PBP4 Protein PBP4, Saccharomyces cerevisiae

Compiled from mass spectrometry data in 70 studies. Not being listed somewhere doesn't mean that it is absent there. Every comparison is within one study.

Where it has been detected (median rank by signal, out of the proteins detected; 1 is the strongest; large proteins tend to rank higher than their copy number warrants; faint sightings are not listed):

- cultured cells: no. 1200 of 3400 (62 studies, middle half 1000 to 1600)
- colonies: no. 1300 of 2500 (1 study)

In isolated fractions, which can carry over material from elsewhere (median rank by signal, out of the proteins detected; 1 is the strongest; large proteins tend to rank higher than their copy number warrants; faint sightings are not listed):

- cultured cells, crude membranes: no. 480 of 3500 (1 study)
- cultured cells, insoluble fraction: no. 750 of 2800 (1 study)
- cultured cells, 78,000 g pellet: no. 810 of 2800 (1 study)
- cultured cells, mitochondria: no. 830 of 2800 (1 study)
- cultured cells, carbonate-washed membranes: no. 850 of 2900 (1 study)

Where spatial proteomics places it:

- cytosol: yeast cells

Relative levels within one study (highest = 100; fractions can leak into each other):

- fractions of cultured cells: crude membranes 100, carbonate-washed membranes 61, whole 44, ER membranes, Rtn1 immunoisolation 25
- fractions of cultured cells: 30 kDa filter retentate 100, 50 kDa filter retentate 43, 100 kDa filter retentate 42
- fractions of cultured cells: 3,000 g pellet 100, 1,000 g pellet 95, 6,000 g pellet 94, 78,000 g pellet 94, down to cytosol 29

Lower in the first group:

- tunicamycin (4 h) vs untreated [wild-type Saccharomyces cerevisiae cells grown in SCD medium]: 1.5× (n=4)
- desiccated and rehydrated soluble fraction vs total lysate [clarified lysate of Saccharomyces cerevisiae BY4742 cells from log-phase culture]: 1.8× (n=3)
- Sam37 S194E,S199E,T201E phosphomimetic mutant vs wild type, both at 37 °C [mitochondria isolated from Saccharomyces cerevisiae YPH499 cells]: 2× (n=4)

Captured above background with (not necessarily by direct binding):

- telomeric DNA bait vs control DNA bait pull-down [pull-downs with DNA baits from soluble protein extracts of telomerase-negative (tlc1) Saccharomyces cerevisiae cells at senescence]: 5.1× (n=4)
- Prp43-TAP pull-down vs untagged control pull-down [TAP pull-downs from Saccharomyces cerevisiae BY4741 cells grown in YPD]: quantified only in Prp43-TAP (n=4)

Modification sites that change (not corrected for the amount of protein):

- S22 phosphorylation (Q07362): 8 days of starvation vs exponential growth, both untreated [Saccharomyces cerevisiae cells grown in SD medium]: 2.2× lower (n=3)
- S22 phosphorylation (Q07362): nitrogen starvation vs exponential growth, wild type [Saccharomyces cerevisiae wild-type cells grown in synthetic dextrose complete medium]: 5.2× higher (n=6)
- S24 phosphorylation (Q07362): rapamycin for 1 h vs untreated, in npr1 deletion cells [Saccharomyces cerevisiae cells grown in synthetic dextrose complete medium]: 2.3× lower (n=3)
- S24 phosphorylation (Q07362): nitrogen starvation vs exponential growth, wild type [Saccharomyces cerevisiae wild-type cells grown in synthetic dextrose complete medium]: 3.1× lower (n=6)